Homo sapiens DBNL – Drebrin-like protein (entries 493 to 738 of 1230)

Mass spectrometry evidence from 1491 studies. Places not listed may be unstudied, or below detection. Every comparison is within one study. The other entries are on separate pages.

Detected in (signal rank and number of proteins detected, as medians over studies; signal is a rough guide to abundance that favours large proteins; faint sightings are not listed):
- GSC456 glioblastoma stem cells [rank 1400 of 7000 (1 study)]
- MCF7 and T47D cells [rank 1400 of 7400 (1 study)]
- iPSC-derived endothelial cells [rank 1400 of 6700 (1 study)]
- neural stem cell spheroids [rank 860 of 2600 (1 study)]
- SGBS preadipocytes [rank 860 of 2600 (1 study)]
- H441 cells [rank 1500 of 7600 (3 studies, 1400 to 1800)]
- Kasumi-1 cells [rank 1100 of 4500 (3 studies, 500 to 3000)]
- cortex-derived Silk-Ovarioids [rank 400 of 580 (1 study)]
- Hs 578T cells [rank 1300 of 5600 (2 studies, 790 to 1700)]
- fibroblastic foci [rank 750 of 2000 (2 studies, 650 to 850)]
- subcutaneous adipose tissue [rank 930 of 3100 (4 studies, 460 to 1500)]
- NCI-H2030 cells [rank 1300 of 5600 (2 studies)]
- C1R cells [rank 800 of 2200 (1 study)]
- BT-549 cells [rank 1300 of 5900 (4 studies, 720 to 2600)]
- HEK293T cells [rank 1200 of 5200 (47 studies, middle half 940 to 1700)]
- lymph node [rank 760 of 2000 (1 study)]
- HL-60 cells [rank 1000 of 3800 (5 studies, 450 to 1300)]
- giant cell tumor of bone cells [rank 1400 of 7000 (1 study)]
- A549-ACE2 cells [rank 1300 of 5700 (3 studies, 1100 to 1300)]
- ECRF24 cells [rank 990 of 3300 (1 study)]
- myospheres [rank 850 of 2500 (1 study)]
- gingival fibroblasts (Homo sapiens with Human alphaherpesvirus 1) [rank 1200 of 5200 (1 study)]
- terminal ileum [rank 670 of 1500 (1 study)]
- trophoblast stem cells [rank 1200 of 5200 (2 studies, 710 to 1800)]
- thyroid gland [rank 1100 of 4000 (3 studies, 860 to 1600)]
- A549 cells (Homo sapiens with Severe acute respiratory syndrome coronavirus 2) [rank 1100 of 4100 (4 studies, 1000 to 1300)]
- A549-ACE2 cells (Homo sapiens with Severe acute respiratory syndrome-related coronavirus) [rank 1300 of 5700 (1 study)]
- pancreatic cancer cells [rank 1500 of 7000 (2 studies, 1200 to 1700)]
- HCT-15 cells [rank 1300 of 5900 (2 studies, 980 to 1700)]
- adrenal medulla [rank 860 of 2400 (1 study)]
- SW1463 cells [rank 1600 of 8600 (1 study)]
- SUIT-2 cells [rank 840 of 2300 (2 studies, 780 to 900)]
- embryoid bodies [rank 1500 of 7200 (1 study)]
- Huh7 cells [rank 1500 of 7200 (11 studies, middle half 1200 to 1900)]
- dermal interstitial fluid [rank 630 of 1300 (1 study)]
- brown adipocytes [rank 970 of 3100 (1 study)]
- MIA PaCa-2 cells [rank 1300 of 5100 (9 studies, middle half 1100 to 1600)]
- OECM-1 cells [rank 1400 of 6700 (1 study)]
- aortic valve [rank 1100 of 3800 (1 study)]
- drain fluid [rank 670 of 1500 (1 study)]
- frontal cortex [rank 1100 of 3900 (4 studies, 590 to 1600)]
- skeletal muscle myotubes [rank 1000 of 3400 (2 studies, 1000 to 1100)]
- neuroepithelial stem cells [rank 1000 of 3200 (1 study)]
- bronchoalveolar lavage fluid (Homo sapiens with Severe acute respiratory syndrome coronavirus 2) [rank 470 of 720 (1 study)]
- IMR-32 cells [rank 990 of 3200 (1 study)]
- HPNE cells [rank 1200 of 4900 (1 study)]
- RS4;11 cells [rank 1400 of 5800 (1 study)]
- LM3 cells [rank 1300 of 5300 (1 study)]
- prostate cancer cells [rank 1500 of 7100 (3 studies, 410 to 2100)]
- HEK293T cells (Homo sapiens with Human immunodeficiency virus 1) [rank 500 of 800 (1 study)]
- H1299 cells [rank 1500 of 7300 (3 studies, 1500 to 2000)]
- KURAMOCHI cells [rank 1300 of 5100 (1 study)]
- cultured breast cell line [rank 1500 of 6900 (1 study)]
- Capan-2 cells [rank 880 of 2400 (3 studies, 820 to 1100)]
- HPAF-II cells [rank 930 of 2700 (3 studies, 860 to 1100)]
- UM-UC-3 cells [rank 1200 of 4100 (2 studies, 980 to 1300)]
- 786-O cells [rank 780 of 1900 (2 studies, 650 to 920)]
- umbilical vein endothelial cells [rank 1200 of 4100 (6 studies, 700 to 1300)]
- HPDE cells [rank 910 of 2500 (1 study)]
- meningioma [rank 720 of 1600 (2 studies, 660 to 780)]
- jejunal mucosa [rank 1400 of 6400 (1 study)]
- T24 cells [rank 1200 of 4400 (4 studies, 700 to 2700)]
- right atrium [rank 1300 of 5200 (2 studies, 1200 to 1400)]
- prostate tumor xenograft [rank 700 of 1500 (1 study)]
- Tig120 fibroblasts [rank 1100 of 3500 (1 study)]
- LN-229 cells [rank 810 of 2000 (2 studies, 510 to 1100)]
- U2OS cells [rank 1300 of 5000 (19 studies, middle half 860 to 1800)]
- SKOV3-IP1 cells [rank 1400 of 6300 (1 study)]
- ARPE-19 cells [rank 1500 of 6600 (2 studies, 1300 to 1600)]
- valve interstitial cells [rank 1600 of 7600 (1 study)]
- HPAC cells [rank 900 of 2400 (3 studies, 860 to 960)]
- adipose-derived stem cells [rank 1000 of 3100 (1 study)]
- BE(2)-C cells [rank 1400 of 5400 (2 studies, 830 to 1900)]
- prostate tumor orthograft (Homo sapiens with Mus musculus) [rank 1000 of 3000 (1 study)]
- visceral adipose tissue [rank 870 of 2300 (3 studies, 540 to 1100)]
- skin mast cells [rank 1000 of 2900 (1 study)]
- PC-3 cells [rank 1400 of 5800 (10 studies, middle half 1100 to 1800)]
- intestinal organoid monolayers (Homo sapiens with microbial community) [rank 1500 of 6300 (1 study)]
- colorectal adenoma [rank 1300 of 5200 (2 studies, 820 to 1800)]
- left atrium [rank 1400 of 5300 (1 study)]
- NUGC-4 cells [rank 900 of 2300 (1 study)]
- OE33 cells [rank 1300 of 4600 (2 studies, 980 to 1500)]
- Panc 10.05 cells [rank 1400 of 5500 (1 study)]
- coronary artery [rank 560 of 880 (1 study)]
- SW620 cells [rank 1300 of 5000 (6 studies, 910 to 1600)]
- HEL cells [rank 1400 of 5500 (1 study)]
- duodenum [rank 690 of 1300 (2 studies, 400 to 970)]
- 143B cells [rank 1300 of 4500 (1 study)]
- iris [rank 990 of 2800 (1 study)]
- DLD-1 cells [rank 1200 of 3800 (9 studies, middle half 1100 to 1300)]
- intestinal epithelial cell monolayers [rank 1400 of 5500 (1 study)]
- MFM223 and MDA-MB-231 cells [rank 1600 of 6900 (1 study)]
- NCI-H838 cells [rank 1100 of 3100 (1 study)]
- liver [rank 1300 of 4700 (19 studies, middle half 1100 to 1700)]
- 293T cells [rank 1400 of 5400 (2 studies, 1300 to 1500)]
- MCF-7 cells [rank 1300 of 4600 (30 studies, middle half 880 to 1600)]
- prefrontal cortex [rank 770 of 1600 (3 studies, 710 to 1300)]
- adipose tissue mast cells [rank 1000 of 3000 (1 study)]
- enteroids [rank 1500 of 6300 (1 study)]
- urine [rank 880 of 2100 (2 studies, 450 to 1300)]
- HEK293T cells (Homo sapiens with Human immunodeficiency virus 2) [rank 570 of 890 (1 study)]
- cardiac organoids [rank 1400 of 5200 (2 studies, 920 to 1900)]
- MCF10A cells [rank 1300 of 4500 (10 studies, middle half 1100 to 1800)]
- Huh1 cells [rank 1500 of 5900 (2 studies, 1400 to 1600)]
- kidney [rank 1000 of 2700 (6 studies, 760 to 1300)]
- HEK293 cells [rank 1500 of 5700 (50 studies, middle half 1100 to 1700)]
- OCI-AML2 cells [rank 1400 of 5200 (2 studies, 630 to 2200)]
- Ewing sarcoma xenograft tumors (Homo sapiens with Mus musculus) [rank 1400 of 5600 (1 study)]
- jejunal enteroids [rank 1600 of 6700 (1 study)]
- hESC-derived organoids [rank 1600 of 7200 (1 study)]
- SNU-475 cells [rank 620 of 1000 (1 study)]
- UPMM3 cells [rank 1100 of 3200 (1 study)]
- adipocytes [rank 1200 of 3700 (2 studies, 970 to 1400)]
- ReN-derived astrocytes [rank 940 of 2300 (1 study)]
- SK-MEL-28 cells [rank 2000 of 11000 (1 study)]
- high-grade glioma [rank 1100 of 3500 (2 studies, 1100 to 1200)]
- T2 cells [rank 1300 of 4700 (1 study)]
- HAP1 cells [rank 1600 of 7100 (11 studies, middle half 1500 to 2400)]
- HMC3 cells [rank 1800 of 8100 (2 studies, 1100 to 2400)]
- patient-derived tumoroids [rank 1600 of 6600 (1 study)]
- mammary gland [rank 610 of 950 (1 study)]
- IGROV1 cells [rank 1400 of 5200 (1 study)]
- colorectal cancer organoids [rank 1600 of 6200 (3 studies, 770 to 3200)]
- liver spheroids [rank 1500 of 5900 (1 study)]
- PL45 cells [rank 990 of 2500 (1 study)]
- NCI-H292 cells [rank 900 of 2000 (1 study)]
- LN-18 cells [rank 950 of 2300 (1 study)]
- Huh7 xenograft tumor (Homo sapiens with Mus musculus) [rank 1300 of 4400 (1 study)]
- QH cells [rank 1200 of 3500 (1 study)]
- saliva (microbial community with Homo sapiens) [rank 710 of 1200 (2 studies, 520 to 900)]
- EGI-1 cells [rank 1500 of 5800 (1 study)]
- 451Lu cells [rank 1300 of 4000 (1 study)]
- UMRC-2 cells [rank 990 of 2400 (1 study)]
- GP2d cells [rank 1600 of 6200 (1 study)]
- triple-negative breast cancer cells [rank 970 of 2300 (1 study)]
- dental pulp [rank 600 of 870 (1 study)]
- KM12 cells [rank 1500 of 5500 (2 studies, 1400 to 1600)]
- olfactory neuroepithelial cells [rank 1100 of 2900 (1 study)]
- blood plasma [rank 680 of 1100 (2 studies, 560 to 810)]
- olfactory mucosa [rank 1200 of 3300 (1 study)]
- surgical drain fluid [rank 850 of 1700 (1 study)]
- iPSC-derived cardiomyocytes [rank 1400 of 4600 (8 studies, middle half 1000 to 1600)]
- lung airway cells [rank 800 of 1500 (1 study)]
- K562 cells [rank 1600 of 6100 (19 studies, middle half 1300 to 2300)]
- jejunal enterocytes [rank 1600 of 6200 (1 study)]
- ACH-3P cells [rank 1100 of 2600 (1 study)]
- hTERT-BJ-5ta fibroblasts [rank 1000 of 2300 (1 study)]
- NIH:OVCAR-3 cells [rank 1500 of 4900 (1 study)]
- UPMM2 cells [rank 1100 of 3000 (1 study)]
- HSMM-C3 cells [rank 1300 of 4100 (1 study)]
- pancreatic stellate cells [rank 1100 of 2600 (2 studies, 180 to 2000)]
- HFFF-TERT fibroblasts (Homo sapiens with human cytomegalovirus) [rank 1600 of 5800 (1 study)]
- MEL202 R625G-DEG cells [rank 1900 of 7900 (1 study)]
- prostate [rank 1000 of 2500 (4 studies, 230 to 3200)]
- myotubes [rank 1000 of 2500 (3 studies, 480 to 2200)]
- amnion [rank 960 of 2100 (1 study)]
- HEK293T cells (Homo sapiens with Severe acute respiratory syndrome coronavirus 2) [rank 1500 of 5200 (1 study)]
- white matter [rank 1300 of 3600 (3 studies, 870 to 1800)]
- HT-1080 cells [rank 1500 of 5000 (5 studies, 1000 to 1500)]
- A549 cells (Homo sapiens with Influenza A virus) [rank 1800 of 7100 (4 studies, 1100 to 2500)]
- imBMEP-A cells [rank 1200 of 3500 (1 study)]
- alveolar type 2 epithelial cells [rank 1100 of 2600 (1 study)]
- anterior lens capsule [rank 1600 of 5500 (1 study)]
- iPSC-derived cardioids [rank 1400 of 4600 (1 study)]
- placenta barrier model [rank 1800 of 7000 (1 study)]
- TT cells [rank 1900 of 8100 (1 study)]
- A549 cells (Homo sapiens with Influenza B virus) [rank 1500 of 5300 (1 study)]
- OVCAR-8 cells [rank 1600 of 6000 (3 studies, 1100 to 1900)]
- epithelial cells [rank 1100 of 2900 (1 study)]
- Huh7 cells (Homo sapiens with SARS coronavirus) [rank 1700 of 6500 (1 study)]
- menstrual blood-derived mesenchymal stem cells [rank 760 of 1300 (1 study)]
- HEL92.1.7 cells [rank 1600 of 5800 (1 study)]
- OE19 cells [rank 1200 of 3200 (1 study)]
- lens [rank 670 of 980 (1 study)]
- craniopharyngioma [rank 1300 of 3600 (1 study)]
- KM12C cells [rank 1800 of 6800 (1 study)]
- JHOC-5 cells [rank 1800 of 6900 (2 studies, 1100 to 2500)]
- HepAD38 cells [rank 1400 of 4400 (1 study)]
- A549-hACE2 cells (Homo sapiens with Severe acute respiratory syndrome coronavirus 2) [rank 1800 of 6700 (1 study)]
- stratum corneum [rank 1300 of 3500 (1 study)]
- A549-hACE2 cells [rank 1800 of 6700 (1 study)]
- A431 cells [rank 1400 of 4400 (3 studies, 1300 to 2100)]
- air-liquid interface bronchial epithelial cultures (Homo sapiens with Rhinovirus C) [rank 960 of 1900 (1 study)]
- thrombus [rank 920 of 1800 (2 studies, 620 to 1200)]
- EA.hy926 cells [rank 1900 of 7900 (2 studies, 1500 to 2400)]
- stem cell-derived cerebral organoids [rank 1600 of 5600 (1 study)]
- breast cell lines [rank 1100 of 2300 (1 study)]
- 3D intestinal model [rank 720 of 1100 (1 study)]
- bladder cancer cell lines [rank 1500 of 4900 (1 study)]
- UT-7 cells [rank 1700 of 5900 (1 study)]
- pancreatic ductal adenocarcinoma cells [rank 840 of 1400 (1 study)]
- osteosarcoma cells [rank 1900 of 7100 (1 study)]
- carotid atherosclerotic plaque [rank 1200 of 3000 (2 studies, 350 to 2100)]
- NT2-D1 cells [rank 1500 of 4800 (1 study)]
- thyroid [rank 970 of 1900 (2 studies, 960 to 980)]
- H1792 cells [rank 1200 of 2900 (1 study)]
- limbal epithelial stem cells [rank 1400 of 4100 (1 study)]
- testis [rank 1400 of 3900 (2 studies, 1100 to 1700)]
- exocrine pancreas [rank 1700 of 5800 (2 studies, 1600 to 1800)]
- saliva [rank 780 of 1200 (1 study)]
- CFPAC-1 cells [rank 1000 of 2200 (2 studies, 1000 to 1100)]
- bile [rank 1000 of 2000 (2 studies, 790 to 1200)]
- HCT116 cells [rank 1600 of 5300 (33 studies, middle half 1300 to 2000)]
- NCI-H660 cells [rank 2200 of 9500 (1 study)]
- embryonic stem cells [rank 1900 of 7100 (6 studies, 1100 to 2500)]
- RD cells (Homo sapiens with Enterovirus A71) [rank 1200 of 2600 (1 study)]
- MO3.13 cells [rank 1000 of 2000 (3 studies, 730 to 1200)]
- olfactory bulb [rank 1300 of 3000 (2 studies, 770 to 1700)]
- SK-OV-3 cells [rank 1300 of 3400 (6 studies, 440 to 2200)]
- SU-DIPGXIII cells [rank 1200 of 2600 (1 study)]
- endometrial stromal cells [rank 820 of 1300 (1 study)]
- H1688 cells [rank 1100 of 2200 (1 study)]
- patient-derived glioblastoma cells [rank 1500 of 4100 (1 study)]
- HFE145 cells [rank 1100 of 2400 (1 study)]
- temporal lobe [rank 1400 of 3800 (1 study)]
- induced pluripotent stem cells [rank 2000 of 7200 (19 studies, middle half 1400 to 2600)]
- lung alveoli [rank 950 of 1700 (1 study)]
- OMM2.5 cells [rank 1300 of 3400 (1 study)]
- SK-N-BE(2) cells (Homo sapiens with Human alphaherpesvirus 3) [rank 1700 of 5600 (1 study)]
- cerebellum [rank 1400 of 3500 (4 studies, 1000 to 2000)]
- pancreas [rank 1200 of 2600 (5 studies, 700 to 1900)]
- HFE cells [rank 960 of 1700 (1 study)]
- iPSC-derived podocytes [rank 1400 of 3400 (1 study)]
- hepatocytes [rank 1500 of 4100 (7 studies, 900 to 2200)]
- NCM460 cells [rank 870 of 1300 (1 study)]
- cultured adipocytes [rank 1800 of 6000 (1 study)]
- HCCLM3 cells [rank 1800 of 5800 (1 study)]
- sperm [rank 1700 of 5000 (5 studies, 810 to 4100)]
- primary hepatocytes [rank 1800 of 5400 (2 studies, 1700 to 1900)]
- seminal vesicle [rank 1000 of 1800 (1 study)]
- liver microtissues [rank 880 of 1300 (1 study)]
- SK-HEP-1 cells [rank 1500 of 3600 (1 study)]
- SEM cells [rank 2200 of 8100 (1 study)]
- stem cell-derived cardiomyocyte aggregates [rank 1500 of 4000 (1 study)]
- VM-Cub-1 cells [rank 1200 of 2400 (1 study)]
- cerebellar cortex [rank 940 of 1500 (1 study)]
- rectal cancer [rank 1500 of 4000 (1 study)]
- 3D intestinal model (Homo sapiens with Entamoeba histolytica) [rank 860 of 1200 (1 study)]
- Huh-7 Lunet cells [rank 1300 of 2700 (1 study)]
- PC-3 and PC-3M cells [rank 1300 of 2600 (1 study)]
- OVSAHO cells [rank 1700 of 5000 (1 study)]
- heart left ventricle [rank 1800 of 5500 (3 studies, 1500 to 2500)]
- MDA-MB-231-LM2 cells [rank 1900 of 5600 (1 study)]
- differentiated neurons [rank 1400 of 3200 (1 study)]
- pluripotent stem cells [rank 1900 of 5600 (1 study)]
- mature scar [rank 940 of 1400 (1 study)]